Trigonelline

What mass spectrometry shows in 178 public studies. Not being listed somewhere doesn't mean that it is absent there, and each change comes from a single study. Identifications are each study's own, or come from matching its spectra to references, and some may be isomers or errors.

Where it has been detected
* blood plasma (Homo sapiens) | 22 studies
* blood serum (Homo sapiens) | 12 studies
* blood serum (Mus musculus) | 11 studies
* blood plasma (Mus musculus) | 10 studies
* urine (Homo sapiens) | 9 studies
* feces (Homo sapiens) | 8 studies
* liver (Mus musculus) | 7 studies
* cecal contents (Mus musculus) | 6 studies
* feces (Mus musculus) | 5 studies
* heart (Mus musculus) | 5 studies
* gastrocnemius muscle (Mus musculus) | 4 studies
* lung (Mus musculus) | 3 studies
* skeletal muscle (Bos taurus) | 2 studies
* liver (Homo sapiens) | 2 studies
* brain (Mus musculus) | 2 studies
* urine (Mus musculus) | 2 studies
* urine (Mus musculus with Clostridium sporogenes) | 2 studies
* cecum (Mus musculus) | 2 studies
* kidney (Mus musculus) | 2 studies
* hippocampus (Mus musculus) | 2 studies
* hippocampus (Rattus norvegicus) | 2 studies
* right ventricle (Rattus norvegicus) | 2 studies
* liver (Rattus norvegicus) | 2 studies
* blood plasma (Rattus norvegicus) | 2 studies
* lung (Rattus norvegicus) | 2 studies
* sea ice (microbial community) | 2 studies
* feces (microbial community with Homo sapiens) | 2 studies
* seawater (microbial community) | 2 studies
* edible part (Allium cepa) | 1 study
* edible part (Allium sativum) | 1 study
* whole animal (Aphaenogaster picea) | 1 study
* whole body (Apis mellifera) | 1 study
* edible part (Beta vulgaris) | 1 study
* MDCK cells (Canis lupus familiaris) | 1 study
* milk (Capra hircus) | 1 study
* edible part (Cicer arietinum) | 1 study
* mother bulb (Corydalis yanhusuo) | 1 study
* son bulb (Corydalis yanhusuo) | 1 study
* root (Cynodon transvaalensis with Belonolaimus longicaudatus) | 1 study
* larva (Danio rerio) | 1 study
* brain (Danio rerio) | 1 study
* eye (Danio rerio) | 1 study
* fin (Danio rerio) | 1 study
* heart (Danio rerio) | 1 study
* intestine (Danio rerio) | 1 study
* liver (Danio rerio) | 1 study
* muscle (Danio rerio) | 1 study
* blood serum (Danio rerio) | 1 study
* head (Drosophila melanogaster) | 1 study
* cultured cells (Eggerthella lenta) | 1 study
* fruit (Eriobotrya japonica) | 1 study
* edible part (Fragaria x ananassa) | 1 study
* cultured cells (Fusobacterium nucleatum) | 1 study
* edible part (Glycine max) | 1 study
* latex (Hevea brasiliensis) | 1 study
* keratinocytes (Homo sapiens) | 1 study
* breast milk (Homo sapiens) | 1 study
* blood serum (Homo sapiens with Plasmodium falciparum) | 1 study
* jejunum lumen (Homo sapiens) | 1 study
* HOG cells (Homo sapiens) | 1 study
* blood (Homo sapiens) | 1 study
* neutrophils (Homo sapiens) | 1 study
* thyroid (Homo sapiens) | 1 study
* fallopian tube epithelial cells (Homo sapiens) | 1 study
* ovarian cancer cells (Homo sapiens) | 1 study
* amniotic fluid (Homo sapiens) | 1 study
* esophagus (Homo sapiens) | 1 study
* cerebrospinal fluid (Homo sapiens) | 1 study
* tear fluid (Homo sapiens) | 1 study
* vitreous humor (Homo sapiens) | 1 study
* IMR-90 cells (Homo sapiens) | 1 study
* HEK293T cells (Homo sapiens) | 1 study
* clear cell renal cell carcinoma (Homo sapiens) | 1 study
* kidney (Homo sapiens) | 1 study
* lymphoblastoid cell lines (Homo sapiens) | 1 study
* iPSC-derived neural progenitor cells (Homo sapiens) | 1 study
* iPSC-derived forebrain neurons (Homo sapiens) | 1 study
* 143B cells (Homo sapiens) | 1 study
* 143B cells (Homo sapiens with Saccharomyces cerevisiae) | 1 study
* glioma stem cells (Homo sapiens) | 1 study
* edible part (Lactuca sativa) | 1 study
* liver (Macaca fascicularis) | 1 study
* hepatic portal vein serum (Macaca fascicularis) | 1 study
* edible part (Malus domestica) | 1 study
* gut (Mus musculus) | 1 study
* bone marrow (Mus musculus) | 1 study
* feces (Mus musculus with Bacteroides acidifaciens) | 1 study
* feces (Mus musculus with Clostridia) | 1 study
* feces (Mus musculus with Escherichia coli) | 1 study
* cecal contents (Mus musculus with Clostridioides difficile) | 1 study
* blood (Mus musculus) | 1 study
* cecal contents (Mus musculus with Bacteroides thetaiotaomicron with Collinsella aerofaciens with Eubacterium rectale with Parabacteroides distasonis with Edwardsiella tarda) | 1 study
* cecal contents (Mus musculus with Bacteroides thetaiotaomicron with Collinsella aerofaciens with Eubacterium rectale with Parabacteroides distasonis with Edwardsiella tarda with Clostridium sporogenes) | 1 study
* cecal contents (Mus musculus with Bacteroides thetaiotaomicron) | 1 study
* cecal contents (Mus musculus with Clostridium sporogenes) | 1 study
* cecal contents (Mus musculus with Citrobacter portucalensis) | 1 study
* feces (Mus musculus with Bacteroides thetaiotaomicron with Collinsella aerofaciens with Eubacterium rectale with Parabacteroides distasonis with Edwardsiella tarda) | 1 study
* feces (Mus musculus with Bacteroides thetaiotaomicron with Collinsella aerofaciens with Eubacterium rectale with Parabacteroides distasonis with Edwardsiella tarda with Clostridium sporogenes) | 1 study
* feces (Mus musculus with Bacteroides thetaiotaomicron) | 1 study
* feces (Mus musculus with Clostridium sporogenes) | 1 study
* feces (Mus musculus with Anaerostipes sp.) | 1 study
* feces (Mus musculus with Citrobacter portucalensis) | 1 study
* blood serum (Mus musculus with Bacteroides thetaiotaomicron with Collinsella aerofaciens with Eubacterium rectale with Parabacteroides distasonis with Edwardsiella tarda) | 1 study
* blood serum (Mus musculus with Bacteroides thetaiotaomicron with Collinsella aerofaciens with Eubacterium rectale with Parabacteroides distasonis with Edwardsiella tarda with Clostridium sporogenes) | 1 study
* blood serum (Mus musculus with Bacteroides thetaiotaomicron) | 1 study
* blood serum (Mus musculus with Clostridium sporogenes) | 1 study
* blood serum (Mus musculus with Anaerostipes sp.) | 1 study
* blood serum (Mus musculus with Citrobacter portucalensis) | 1 study
* urine (Mus musculus with Bacteroides thetaiotaomicron with Collinsella aerofaciens with Eubacterium rectale with Parabacteroides distasonis with Edwardsiella tarda) | 1 study
* urine (Mus musculus with Bacteroides thetaiotaomicron with Collinsella aerofaciens with Eubacterium rectale with Parabacteroides distasonis with Edwardsiella tarda with Clostridium sporogenes) | 1 study
* urine (Mus musculus with Bacteroides thetaiotaomicron) | 1 study
* urine (Mus musculus with Anaerostipes sp.) | 1 study
* urine (Mus musculus with Citrobacter portucalensis) | 1 study
* blood plasma (Mus musculus with Plasmodium chabaudi) | 1 study
* cecum (Mus musculus with Escherichia coli) | 1 study
* cerebrospinal fluid (Mus musculus) | 1 study
* intestinal epithelial cells (Mus musculus) | 1 study
* spleen B cells (Mus musculus) | 1 study
* cecal contents (Mus musculus with Eggerthella lenta) | 1 study
* large intestine contents (Mus musculus) | 1 study
* large intestine contents (Mus musculus with Eggerthella lenta) | 1 study
* small intestine contents (Mus musculus) | 1 study
* small intestine contents (Mus musculus with Eggerthella lenta) | 1 study
* cultured kidney cells (Mus musculus) | 1 study
* colon contents (Mus musculus) | 1 study
* small intestine (Mus musculus) | 1 study
* colon mucosa (Mus musculus) | 1 study
* extraocular muscle (Mus musculus) | 1 study
* quadriceps muscle (Mus musculus) | 1 study
* cortex (Mus musculus) | 1 study
* stomach contents (Mus musculus) | 1 study
* proximal small intestine contents (Mus musculus) | 1 study
* mid small intestine contents (Mus musculus) | 1 study
* distal small intestine contents (Mus musculus) | 1 study
* spleen (Mus musculus) | 1 study
* white adipose tissue (Mus musculus) | 1 study
* bronchoalveolar lavage fluid (Mus musculus) | 1 study
* cerebral cortex (Mus musculus) | 1 study
* extensor digitorum longus muscle (Mus musculus) | 1 study
* soleus muscle (Mus musculus) | 1 study
* lung tumor-derived cell lines (Mus musculus) | 1 study
* CD4+ T cells (Mus musculus) | 1 study
* red blood cells (Mus musculus) | 1 study
* portal vein plasma (Mus musculus) | 1 study
* CD8+ T cells (Mus musculus) | 1 study
* edible part (Musa acuminata) | 1 study
* cultured cells (Nitzschia lecointei) | 1 study
* leaf (Oryza sativa) | 1 study
* rumen fluid (Ovis aries) | 1 study
* seed (Phaseolus lunatus) | 1 study
* edible part (Phaseolus vulgaris) | 1 study
* cultured cells (Porphyromonas gingivalis) | 1 study
* edible part (Prunus persica) | 1 study
* edible part (Pyrus communis) | 1 study
* cortex (Rattus norvegicus) | 1 study
* hypothalamus (Rattus norvegicus) | 1 study
* gastrocnemius muscle (Rattus norvegicus) | 1 study
* skeletal muscle (vastus lateralis) (Rattus norvegicus) | 1 study
* heart (Rattus norvegicus) | 1 study
* kidney (Rattus norvegicus) | 1 study
* adrenal gland (Rattus norvegicus) | 1 study
* colon (Rattus norvegicus) | 1 study
* spleen (Rattus norvegicus) | 1 study
* ovary (Rattus norvegicus) | 1 study
* small intestine (Rattus norvegicus) | 1 study
* brown adipose tissue (Rattus norvegicus) | 1 study
* white adipose tissue (Rattus norvegicus) | 1 study
* vena cava (Rattus norvegicus) | 1 study
* cerebrospinal fluid (Rattus norvegicus) | 1 study
* blood serum (Rattus norvegicus) | 1 study
* adult female worms (Schistosoma mansoni) | 1 study
* edible part (Solanum lycopersicum) | 1 study
* edible part (Solanum tuberosum) | 1 study
* edible part (Spinacia oleracea) | 1 study
* flag leaf (Triticum aestivum) | 1 study
* seed (Vigna unguiculata) | 1 study
* tail (Xenopus tropicalis) | 1 study
* edible part (Zea mays) | 1 study
* gut (microbial community with Mus musculus) | 1 study
* small intestine contents (microbial community with Mus musculus) | 1 study
* stromatolite mat (microbial community) | 1 study
* feces (microbial community with Mus musculus) | 1 study
* lake water (microbial community) | 1 study
* open ocean seawater (microbial community) | 1 study
* coastal seawater (microbial community) | 1 study
* surface seawater (microbial community) | 1 study
* deep chlorophyll maximum (microbial community) | 1 study
* oceanic water column (microbial community) | 1 study

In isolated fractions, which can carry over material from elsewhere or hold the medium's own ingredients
* egg, polar extract (Apis mellifera) | 1 study
* cultured cells, ethyl acetate extract of culture broth (Escherichia coli) | 1 study
* breast milk, fat fraction (Homo sapiens) | 1 study
* breast milk, skim fraction (Homo sapiens) | 1 study
* CAR-T cells, culture medium (Homo sapiens) | 1 study
* lymphoblastoid cell lines, culture medium (Homo sapiens) | 1 study
* neural progenitor cells, culture medium (Homo sapiens) | 1 study
* HEC-1-A cells, culture medium (Streptococcus pyogenes with Homo sapiens) | 1 study
* cultured cells, culture medium (Veillonella parvula) | 1 study
* surface seawater, particulate matter (microbial community) | 1 study

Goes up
* 4-day vegetarian diet vs habitual omnivorous diet [blood plasma of healthy omnivorous adult women]: 2-fold (n=35)
* mdx vs wild type, both after scruff stress [blood plasma of adult male C57BL/10 wild-type and mdx mice]: 2.2-fold (n=8)
* Crohn disease vs ulcerative colitis [serum of adult people]: 3.7-fold (n=20)
* 3 h recovery after race walk vs before race walk [serum of male student race-walking athletes]: 2.9-fold (n=19)
* streptomycin treatment vs untreated [cecal contents of adult C57BL/6 mice]: 9.4-fold (n=4)
* 30 h after C. difficile challenge vs before challenge [cecal content of cefoperazone-treated adult C57BL/6 mice]: 1.7-fold (n=7)
* Bacteroides thetaiotaomicron mono-colonization vs germ-free [cecal contents of adult male Swiss Webster mice]: 1.7-fold (n=4)
* amoxicillin vs vehicle [luminal contents of the cecum of C57BL/6 mice]: 5.9-fold (n=6)
* fiber-rich vs fiber-free diet, both germ-free [cecal contents of germ-free BALB/c mice]: quantified only in GF fiber-rich (n=4)
* fiber-rich vs fiber-free diet, both colonized with 14SM [cecal contents of BALB/c mice colonized with a 14-member synthetic human gut microbiota]: quantified only in 14SM fiber-rich (n=4)
* amoxicillin vs vehicle [luminal contents of the colon of C57BL/6 mice]: 3.2-fold (n=5)
* mid-June vs mid-May collection [eggs laid by honey bee queens in field colonies of apiary 2]: 3-fold (n=9)
* vegan diet vs omnivore diet [stool of healthy adult volunteers]: 2.1-fold (n=8)
* CHCHD10 S59L/+ knock-in vs wild type [heart of symptomatic mice]: 2.2-fold (n=12)
* transverse aortic constriction vs sham surgery, both on vehicle [heart tissue of mice]: 3.4-fold (n=4)
* Nnmt knockout vs wild type, both sham-operated [liver of adult female BALB/c mice]: 2.3-fold (n=5)
* maturity period vs expansion period [mother bulbs of field-grown Corydalis yanhusuo]: 1.6-fold (n=3)
* Prdx2 knockout vs wild type, biotin-negative cells at 15 days [red blood cells of adult male C57BL/6 mice]: 1.7-fold (n=4)
* maturity period vs expansion period [son bulbs of field-grown Corydalis yanhusuo]: 3.4-fold (n=3)
* 4-day vegetarian diet vs habitual omnivorous diet [urine of healthy omnivorous adult women]: 1.7-fold (n=35)

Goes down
* antimycin and myxothiazol (24 h) vs ethanol vehicle, in wild-type cells [human 143B osteosarcoma cells]: 3.7-fold (n=3)
* antimycin and myxothiazol (24 h) vs ethanol vehicle, in ScURA-expressing cells [human 143B osteosarcoma cells]: 1.9-fold (n=3)
* aged vs young [blood plasma of C57BL/6 mice]: 1.9-fold (n=5)
* high-fat diet vs normal diet [blood plasma of C57BL/6 mice]: quantified only in normal diet (n=5)
* obesity without neuropathy vs lean controls [blood plasma of obese adults vs blood plasma of lean adults without neuropathy]: 2.5-fold (n=43)
* long-chain triglyceride ketogenic diet vs control diet [plasma of mice bearing A375 human melanoma xenografts]: 3.1-fold (n=11)
* LCT-MCT ketogenic diet vs control diet [plasma of mice bearing A375 human melanoma xenografts]: 3.5-fold (n=10)
* LCT-MCT ketogenic diet vs control diet [plasma of mice bearing WM3000 human melanoma xenografts]: 2.5-fold (n=12)
* long-chain triglyceride ketogenic diet vs control diet [plasma of mice bearing WM47 human melanoma xenografts]: 1.8-fold (n=7)
* LCT-MCT ketogenic diet vs control diet [plasma of mice bearing WM47 human melanoma xenografts]: 1.8-fold (n=7)
* high-fat diet for 10 weeks vs chow diet, both in adult mice [blood plasma of male C57BL/6 mice]: 47-fold (n=10)
* septic shock vs ambulatory controls [plasma from adult humans]: 2.8-fold (n=19)
* bacteremia without sepsis vs ambulatory controls [plasma from adult humans]: 2.9-fold (n=18)
* cardiogenic shock vs ambulatory controls [plasma from adult humans]: 5.5-fold (n=19)
* scruff stress vs no stress in wild type [blood plasma of adult male C57BL/10 wild-type and mdx mice]: 1.6-fold (n=8)
* high-fat diet vs chow diet [cardiac puncture plasma of male C57BL/6J mice]: 210-fold (n=8)
* high-fat diet vs chow diet [portal vein plasma of male C57BL/6J mice]: 130-fold (n=8)
* ozone vs air exposure, both on normal drinking water [serum of adult male C57BL/6J mice]: 1.9-fold (n=8)
* conventional microbiota vs germ-free [serum of adult male Swiss Webster mice]: 1.8-fold (n=3)
* type 2 diabetes mellitus vs healthy control [serum of adults]: 1.6-fold (n=100)
* STZ plus high-fat diet (STAM) vs control at 10 weeks of age [serum of male C57BL/6 STAM-model mice at 10 weeks of age]: 11-fold (n=5)
* gallstone disease with Liver-Gallbladder Damp-Heat syndrome vs healthy [serum of adult humans with gallstone disease vs serum of adult humans]: 5-fold (n=28)
* cholelithiasis with Liver Qi Stagnation syndrome vs healthy [serum of adults with cholelithiasis vs serum of adults]: 2.2-fold (n=30)
* cholelithiasis with Liver-Gallbladder Damp-Heat syndrome vs healthy [serum of adults with cholelithiasis vs serum of adults]: 2.7-fold (n=28)
* six-member bacterial community vs germ-free [cecal contents of adult male Swiss Webster mice]: 1.8-fold (n=9)
* conventional microbiota vs germ-free [cecal contents of adult male Swiss Webster mice]: 2.6-fold (n=3)
* Bacteroides acidifaciens colonization vs germ-free [feces of germ-free C57BL/6 mice]: 11-fold (n=4)
* Clostridia consortium colonization vs germ-free [feces of germ-free C57BL/6 mice]: 4.4-fold (n=4)
* Escherichia coli colonization vs germ-free [feces of germ-free C57BL/6 mice]: 22-fold (n=3)
* exclusive enteral nutrition diet vs omnivore diet [stool of healthy adult volunteers]: 7.4-fold (n=10)
* conventional microbiota vs germ-free [feces of adult male Swiss Webster mice]: 2.3-fold (n=3)
* 48 h fasting vs control [gastrocnemius muscle of 4-month-old male C57BL/6J mice]: 5.5-fold (n=4)
* TB-peptide after LPS vs LPS alone (3 mg/kg LPS, 18 h) [hearts of young adult (10-week-old) male C57BL/6J mice]: 2.1-fold (n=6)
* SLU-PP-915 vs vehicle, both after transverse aortic constriction [heart tissue of mice]: 2.4-fold (n=5)
* cecal ligation and puncture sepsis (24 h) vs sham, both given 12C-serine [kidney of adult mice]: 9.5-fold (n=4)
* Cox10 knockout vs Cox10 floxed control [liver of adult mice with AAV-mediated hepatocyte Cox10 deletion or floxed controls]: 2.6-fold (n=5)
* high-fat diet vs normal chow diet [liver of adult male and female C57BL/6J mice]: 12-fold (n=39)
* ozone vs air, both on control water [lung tissue of adult male C57BL/6J mice]: 2-fold (n=8)
* hyperoxia (>95% O2) vs room air, saline-treated [lungs of adult female C57BL/6 mice]: 4.5-fold (n=3)
* hyperoxia (>95% O2) vs room air, saline-treated [lungs of adult male C57BL/6 mice]: 4.9-fold (n=3)
* anticyclonic vs cyclonic eddy center, 10 m above deep chlorophyll maximum [suspended particulate matter from the North Pacific Subtropical Gyre collected on 0.2 um filters]: 2.4-fold (n=3)
* anticyclonic vs cyclonic eddy center, 20 m above deep chlorophyll maximum [suspended particulate matter from the North Pacific Subtropical Gyre collected on 0.2 um filters]: 4.3-fold (n=3)
* anticyclonic vs cyclonic eddy center, 10 m below deep chlorophyll maximum [suspended particulate matter from the North Pacific Subtropical Gyre collected on 0.2 um filters]: 2.3-fold (n=3)
* anticyclonic vs cyclonic eddy center, 20 m below deep chlorophyll maximum [suspended particulate matter from the North Pacific Subtropical Gyre collected on 0.2 um filters]: 2.3-fold (n=3)
* last week before death vs more than 12 weeks before death [urine of patients with lung cancer]: 1.7-fold (n=26)
* cholelithiasis with Liver Qi Stagnation syndrome vs healthy [urine of adults with cholelithiasis vs urine of adults]: 3.5-fold (n=30)
* cholelithiasis with Liver-Gallbladder Damp-Heat syndrome vs healthy [urine of adults with cholelithiasis vs urine of adults]: 4.2-fold (n=28)
* gallstone disease with Liver Qi Stagnation vs healthy [urine of adult humans]: 2.8-fold (n=30)

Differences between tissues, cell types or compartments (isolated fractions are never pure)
* ccRCC tumour vs adjacent normal kidney, both sampled intraoperatively in vivo [Homo sapiens]: 3.8-fold lower (n=5)
* 175 m vs deep chlorophyll maximum [suspended particulate matter from the North Pacific Subtropical Gyre collected on 0.2 um filters]: 2.6-fold lower (n=33)
* son bulb vs mother bulb, maturity period [Corydalis yanhusuo]: 2-fold higher (n=3)